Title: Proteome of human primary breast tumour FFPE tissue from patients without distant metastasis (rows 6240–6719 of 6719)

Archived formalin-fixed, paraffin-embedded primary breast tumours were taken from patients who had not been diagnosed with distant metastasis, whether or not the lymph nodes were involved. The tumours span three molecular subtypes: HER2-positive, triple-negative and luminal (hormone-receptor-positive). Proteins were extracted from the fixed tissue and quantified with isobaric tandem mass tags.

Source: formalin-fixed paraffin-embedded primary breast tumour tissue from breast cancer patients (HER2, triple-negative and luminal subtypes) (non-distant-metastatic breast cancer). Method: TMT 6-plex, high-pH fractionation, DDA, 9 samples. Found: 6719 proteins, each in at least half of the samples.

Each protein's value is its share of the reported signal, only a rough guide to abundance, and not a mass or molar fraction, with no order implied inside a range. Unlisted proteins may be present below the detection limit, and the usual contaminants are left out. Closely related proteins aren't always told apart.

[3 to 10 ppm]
  ABCA1 [O95477]
  ABCC3 [O15438]
  ACP5 [P13686]
  AKAP8L [Q9ULX6]
  AMBRA1 [Q9C0C7]
  ANGEL2 [Q5VTE6]
  ANKIB1 [Q9P2G1]
  ANO1 [Q5XXA6]
  AP1S3 [Q96PC3]
  AP3S2 [H0YLI7]
  AP5B1 [Q2VPB7]
  APBB1 [J3KPL8]
  ARIH2 [O95376]
  ATAD2 [Q6PL18]
  AXL [P30530]
  BAZ1A [Q9NRL2]
  BBOX1 [O75936]
  BLNK [Q8WV28]
  BRAF [P15056]
  C2orf49 [Q9BVC5]
  CADPS2 [A0A087X1P3]
  CAMKK2 [Q96RR4]
  CARNMT1 [Q8N4J0]
  CCNL2 [Q96S94]
  CD4 [P01730]
  CDH3 [P22223]
  CDK14 [O94921]
  CDR2L [Q86X02]
  CELSR2 [Q9HCU4]
  CHRAC1 [Q9NRG0]
  CLASRP [Q8N2M8]
  CLEC14A [Q86T13]
  CLEC16A [Q2KHT3]
  CLK2 [P49760]
  CLK3 [P49761]
  CLN6 [Q9NWW5]
  CNOT7 [Q9UIV1]
  COMMD3 [Q9UBI1]
  CORO2B [Q9UQ03]
  CRACR2A [Q9BSW2]
  CTDSPL2 [Q05D32]
  CTH [P32929]
  CTNNA2 [P26232]
  CUL9 [Q8IWT3]
  CYP2U1 [Q7Z449]
  CYRIA [Q9H0Q0]
  CYTH1 [Q15438]
  DAXX [Q9UER7]
  DENND11 [A4D1U4]
  DENND4B [O75064]
  DMD [P11532]
  EHBP1 [Q8NDI1]
  ELP5 [Q8TE02]
  EPSTI1 [Q96J88]
  ERCC4 [Q92889]
  FAM213B [J3KPF5]
  FAM234A [Q9H0X4]
  FAM83F [Q8NEG4]
  FASTKD2 [Q9NYY8]
  FGD2 [Q7Z6J4]
  FGD4 [F8VWL3]
  FGFR2 [P21802]
  FOXP1 [A0A087X299]
  GALNT16 [Q8N428]
  GCAT [O75600]
  GIMAP6 [B4DH95]
  GLB1L [Q6UWU2]
  GLCCI1 [Q86VQ1]
  GLE1 [Q53GS7]
  GLYATL2 [Q8WU03]
  GNAT3 [A8MTJ3]
  GPALPP1 [Q8IXQ4]
  GPC6 [Q9Y625]
  GPN1 [Q9HCN4]
  GRAMD1A [M0QZ12]
  GREB1 [Q4ZG55]
  GRK6 [P43250]
  GSE1 [Q14687]
  GTF2H1 [P32780]
  GUCY1A1 [Q02108]
  HAUS4 [Q9H6D7]
  HEPH [Q9BQS7]
  HNRNPCL1 [O60812]
  ICMT [O60725]
  IFIH1 [Q9BYX4]
  IFRD2 [Q12894]
  IGKV1-17 [A0A087X0N5]
  IGKV3D-15 [A0A087WSY6]
  IKZF1 [Q13422]
  IRS1 [P35568]
  ITFG1 [Q8TB96]
  ITGB6 [P18564]
  KLHDC4 [Q8TBB5]
  KMT2D [O14686]
  L7N2F9 – V-SNARE coiled-coil homology domain-containing protein
  LAMA2 [P24043]
  LILRB4 [Q8NHJ6]
  LIN9 [H0Y322]
  LPA [P08519]
  LPL [P06858]
  LRRC8E [Q6NSJ5]
  MAB21L4 [Q08AI8]
  MAFG [O15525]
  MAGED4 [Q96JG8]
  MAPK8 [P45983]
  MARF1 [Q9Y4F3]
  MED27 [Q6P2C8]
  MED4 [Q9NPJ6]
  MIA [Q16674]
  MMP10 [P09238]
  MPPE1 [Q53F39]
  MTFR1L [Q9H019]
  MTRR [Q9UBK8]
  MTSS2 [Q765P7]
  MUC6 [Q6W4X9]
  MZT2A [Q6P582]
  NAA20 [P61599]
  NAV2 [Q8IVL1]
  NBEAL1 [Q6ZS30]
  NCAM1 [A0A087WV75]
  NCS1 [P62166]
  NEO1 [Q92859]
  NHEJ1 [Q9H9Q4]
  NME2P1 [O60361]
  NUDT22 [Q9BRQ3]
  NUDT8 [Q8WV74]
  OSCP1 [Q8WVF1]
  OXNAD1 [C9JLB7]
  PAGR1 [Q9BTK6]
  PARP2 [Q9UGN5]
  PDE4D [Q08499]
  PDK2 [Q15119]
  PEG10 [A0A087WX23]
  PEX26 [A0A087X0L8]
  PHLDA2 [Q53GA4]
  PHLPP1 [O60346]
  PIEZO1 [Q92508]
  PIK3R1 [P27986]
  PISD [Q9UG56]
  PKMYT1 [B4DZM6]
  PLD2 [O14939]
  PLEKHA4 [Q9H4M7]
  PLPP1 [O14494]
  PLPP6 [Q8IY26]
  PNPLA2 [Q96AD5]
  POGK [Q9P215]
  POM121C [A8CG34]
  PPIE [Q9UNP9]
  PPIP5K1 [Q6PFW1]
  PPP2R1B [P30154]
  PPP3CC [P48454]
  PRMT7 [Q9NVM4]
  PTPN7 [P35236]
  RAB28 [P51157]
  RAP2C [Q9Y3L5]
  RASA3 [Q14644]
  RBM19 [Q9Y4C8]
  RBM23 [Q86U06]
  RGS14 [O43566]
  RIC1 [Q4ADV7]
  RIN1 [Q13671]
  RINT1 [Q6NUQ1]
  RIOK2 [Q9BVS4]
  ROBO1 [Q9Y6N7]
  RRP36 [Q96EU6]
  RUSC1 [Q9BVN2]
  SAP130 [Q9H0E3]
  SCAF11 [Q99590]
  SDS [P20132]
  SECISBP2L [Q93073]
  SEMA4C [Q9C0C4]
  SENP8 [Q96LD8]
  SLC15A3 [Q8IY34]
  SLC25A16 [P16260]
  SLC25A51 [Q9H1U9]
  SLC2A5 [P22732]
  SLC2A8 [Q9NY64]
  SLC5A1 [P13866]
  SLCO2A1 [Q92959]
  SMARCAD1 [Q9H4L7]
  SMIM1 [B2RUZ4]
  SMPD1 [P17405]
  SMPDL3B [Q92485]
  SMURF2 [Q9HAU4]
  SNAPC4 [Q5SXM2]
  SNX11 [Q9Y5W9]
  SYDE1 [Q6ZW31]
  TAB2 [Q9NYJ8]
  TBC1D1 [Q86TI0]
  TBC1D8 [J3KQ40]
  TCF20 [Q9UGU0]
  TCF4 [E9PH57]
  TDP1 [Q9NUW8]
  TECPR1 [Q7Z6L1]
  TGS1 [Q96RS0]
  THEM4 [Q5T1C6]
  THNSL1 [Q8IYQ7]
  TK2 [H3BP77]
  TNRC18 [H9KVB4]
  TNS2 [Q63HR2]
  TPK1 [Q9H3S4]
  TPRG1L [Q5T0D9]
  TRAF3IP2 [O43734]
  TRIM14 [Q14142]
  TRIM2 [Q9C040]
  TTC22 [Q5TAA0]
  TTC7A [Q9ULT0]
  TTI2 [Q6NXR4]
  TTYH3 [Q9C0H2]
  TUBA1C [F5H5D3]
  TUT1 [F5H0R1]
  TYMS [P04818]
  UBAP1 [Q9NZ09]
  UBN2 [Q6ZU65]
  UNG [P13051]
  UPF3B [Q9BZI7]
  USF2 [Q15853]
  USP25 [Q9UHP3]
  VASH1 [Q7L8A9]
  XRCC4 [Q13426]
  ZBED1 [O96006]
  ZKSCAN1 [P17029]
  ZMYND8 [Q9ULU4]
  ZNF414 [Q96IQ9]
  ZSCAN18 [Q8TBC5]

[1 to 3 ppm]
  ABCA2 [A0A087WXK5]
  ABHD4 [Q8TB40]
  ABHD5 [Q8WTS1]
  ACACB [O00763]
  ACADL [P28330]
  ADRA2A [P08913]
  AK5 [Q9Y6K8]
  ALG3 [Q92685]
  ALKBH7 [Q9BT30]
  ANO8 [Q9HCE9]
  ANTKMT [Q9BQD7]
  AP3M2 [P53677]
  AP4M1 [C9JC87]
  ARHGEF25 [Q86VW2]
  ARHGEF35 [A5YM69]
  ARSE [F5GYY5]
  ATP11C [Q8NB49]
  B3GALT5 [Q9Y2C3]
  BACH1 [O14867]
  BICC1 [Q9H694]
  BPI [P17213]
  BPIFA1 [Q9NP55]
  BRD1 [O95696]
  C1orf50 [Q9BV19]
  C1QA [P02745]
  CBLB [Q13191]
  CCDC120 [Q96HB5]
  CCDC186 [Q7Z3E2]
  CDH2 [P19022]
  CES2 [O00748]
  CHKA [P35790]
  CLCN5 [P51795]
  CNKSR1 [Q969H4]
  COL17A1 [Q9UMD9]
  COLGALT2 [Q8IYK4]
  COPS7B [Q9H9Q2]
  CREG1 [O75629]
  CRPPA [A4D126]
  CRYBG3 [Q68DQ2]
  CSF1R [P07333]
  CSNK1G3 [Q9Y6M4]
  CTNND2 [Q9UQB3]
  CYTH2 [Q99418]
  DAPK1 [P53355]
  DEGS1 [O15121]
  DMXL2 [Q8TDJ6]
  DPH6 [Q7L8W6]
  DSG3 [P32926]
  DTX3 [Q8N9I9]
  DYNC2I2 [Q96EX3]
  EBAG9 [O00559]
  EDARADD [Q8WWZ3]
  EDRF1 [Q3B7T1]
  ELL [P55199]
  ENTPD6 [O75354]
  EP300 [Q09472]
  EPN3 [Q9H201]
  ERCC5 [P28715]
  ESR1 [P03372]
  EXT1 [Q16394]
  EYA3 [Q99504]
  F5 [P12259]
  F7 [P08709]
  FAM120B [F5GY05]
  FAT1 [A0A087WVP1]
  FERMT1 [Q9BQL6]
  FETUB [Q9UGM5]
  FHIP1B [Q8N612]
  FIZ1 [Q96SL8]
  FLCN [Q8NFG4]
  FOXP4 [Q8IVH2]
  FSAF1 [Q8NDD1]
  FUT6 [P51993]
  GCNT1 [Q02742]
  GDPD3 [Q7L5L3]
  GFER [P55789]
  GIGYF1 [O75420]
  GK5 [Q6ZS86]
  GLUD2 [P49448]
  GMPR [P36959]
  GNAO1 [P09471]
  GRTP1 [Q5TC63]
  GTPBP8 [Q8N3Z3]
  HGFAC [D6RAR4]
  HOMER2 [Q9NSB8]
  ICAM2 [P13598]
  IGHV1-46 [P01743]
  IGKV1-33 [P01594]
  IQGAP3 [Q86VI3]
  IRF7 [Q92985]
  ITGA7 [Q13683]
  KANK4 [Q5T7N3]
  KCNMA1 [Q5SVJ8]
  KLHL36 [Q8N4N3]
  KNOP1 [Q1ED39]
  KRT8 [F8VRG4]
  LAIR1 [Q6GTX8]
  LIPT2 [A6NK58]
  LPO [P22079]
  LRP10 [Q7Z4F1]
  LRRC26 [Q2I0M4]
  LRRC32 [Q14392]
  LY75 [O60449]
  LYAR [Q9NX58]
  MAFF [Q9ULX9]
  MAPK6 [Q16659]
  MAPKAP1 [Q9BPZ7]
  MARK1 [A0A087X0I6]
  MARVELD3 [Q96A59]
  MAST2 [Q6P0Q8]
  MCRIP2 [Q9BUT9]
  MED12 [Q93074]
  METTL5 [B8ZZC8]
  MEX3A [A1L020]
  MEX3C [Q5U5Q3]
  MFSD9 [Q8NBP5]
  MINDY1 [Q8N5J2]
  MINDY3 [Q9H8M7]
  MKI67 [P46013]
  mkl1 [W0Z7M9]
  MMP15 [P51511]
  MON1A [Q86VX9]
  MPV17 [P39210]
  MTMR14 [Q8NCE2]
  MYO10 [Q9HD67]
  NFATC1 [O95644]
  NFATC2IP [Q8NCF5]
  NFATC4 [Q14934]
  NGRN [Q9NPE2]
  NRIP2 [Q9BQI9]
  NUDT18 [Q6ZVK8]
  NVL [O15381]
  NXT2 [Q9NPJ8]
  OCLN [Q16625]
  ORAI1 [Q96D31]
  P4HTM [Q9NXG6]
  PAM [P19021]
  PARG [Q86W56]
  PBX1 [P40424]
  PFKFB3 [Q16875]
  PHACTR2 [O75167]
  PHETA2 [Q6ICB4]
  PHF20L1 [A8MW92]
  PHF3 [Q92576]
  PIKFYVE [Q9Y2I7]
  PLA2G4C [Q9UP65]
  PLEKHA7 [E9PKC0]
  PLEKHG3 [A1L390]
  POLE [Q07864]
  POLR1G [O15446]
  POMT1 [Q9Y6A1]
  PPP1R12B [O60237]
  PRAG1 [Q86YV5]
  PRKAB1 [Q9Y478]
  PRKAR1B [P31321]
  PRKCI [P41743]
  PRKD3 [O94806]
  PROZ [P22891]
  PRSS23 [O95084]
  PSMG4 [Q5JS54]
  PTPN18 [Q99952]
  PUSL1 [Q8N0Z8]
  PYROXD2 [Q8N2H3]
  R3HCC1 [Q9Y3T6]
  RAB7B [Q96AH8]
  RAP2A [P10114]
  RFXAP [O00287]
  RILPL1 [Q5EBL4]
  RIN3 [Q8TB24]
  RIPK4 [P57078]
  RMDN2 [Q96LZ7]
  RPP25L [Q8N5L8]
  RPS6KB2 [Q9UBS0]
  RSAD2 [Q8WXG1]
  RUFY2 [Q8WXA3]
  SDHAF3 [Q9NRP4]
  SEC14L1 [Q92503]
  SEPTIN4 [O43236]
  SERPINA10 [G3V2W1]
  SHANK3 [Q9BYB0]
  SLC20A2 [Q08357]
  SLC25A15 [Q9Y619]
  SLC25A17 [O43808]
  SLC2A6 [Q9UGQ3]
  SLC9A7 [A0A087WXD1]
  SLFN11 [Q7Z7L1]
  SMARCAL1 [Q9NZC9]
  SMR3B [P02814]
  SNTA1 [Q13424]
  SOX10 [P56693]
  SP3 [Q02447]
  SPC24 [K7ESQ2]
  SPHK2 [Q9NRA0]
  SPTA1 [A0A087WZE4]
  SSBP4 [Q9BWG4]
  SUFU [Q9UMX1]
  SULT1A3 [P0DMM9]
  TAF5L [O75529]
  TAF9B [Q9HBM6]
  TARS3 [A2RTX5]
  TBC1D16 [Q8TBP0]
  TBL1X [O60907]
  TBPL1 [P62380]
  TECPR2 [O15040]
  TIMM10B [Q9Y5J6]
  TLK2 [Q86UE8]
  TMEM143 [Q96AN5]
  TMEM219 [Q86XT9]
  TNK1 [Q13470]
  TOP3A [Q13472]
  TOR2A [Q5JU69]
  TPPP [O94811]
  TPST1 [O60507]
  TRAF3IP1 [Q8TDR0]
  TRPM7 [Q96QT4]
  TSC22D2 [O75157]
  TTC17 [Q96AE7]
  TWNK [Q96RR1]
  TXNDC15 [Q96J42]
  UHRF1 [A0A087WTW0]
  UQCC4 [Q4G0I0]
  URB2 [Q14146]
  VPS13A [Q96RL7]
  VRK3 [Q8IV63]
  WDR19 [Q8NEZ3]
  WEE1 [P30291]
  WHR1 [P49842]
  WNK3 [Q9BYP7]
  WRAP53 [Q9BUR4]
  ZBTB10 [Q96DT7]
  ZBTB7A [O95365]
  ZNF318 [Q5VUA4]
  ZNF592 [Q92610]

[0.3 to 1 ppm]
  AGFG2 [O95081]
  ERCC6L [Q2NKX8]
  FRY [Q5TBA9]
  GPBP1 [D4PHA4]
  LAMA1 [P25391]
  MED21 [Q13503]
  MSL3 [Q8N5Y2]
  MTMR10 [Q9NXD2]
  NXT1 [Q9UKK6]
  PLXNA3 [P51805]
  PMM1 [Q92871]
  RAB3B [P20337]
  RPP25 [Q9BUL9]
  RTF2 [Q9BY42]
  SENP3 [Q9H4L4]
  SEPT9 [K7EN52]
  SHCBP1 [Q8NEM2]
  STK32C [Q86UX6]
  TRIM27 [P14373]
  TUBB8 [Q3ZCM7]

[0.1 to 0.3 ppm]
  MTO1 [Q9Y2Z2]
  PABPN1 [Q86U42]